## CTNND1 (Catenin delta 1), Felis catus [A0ABI8A0H2]

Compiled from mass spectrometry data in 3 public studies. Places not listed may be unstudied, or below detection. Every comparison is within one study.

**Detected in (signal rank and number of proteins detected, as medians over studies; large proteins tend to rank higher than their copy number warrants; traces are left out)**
  renal medulla; rank 310 of 2400 (1 study)
  renal cortex; rank 420 of 2600 (1 study)
  oocytes; rank 760 of 3200 (1 study)
  connective tissue; rank 1200 of 1800 (1 study)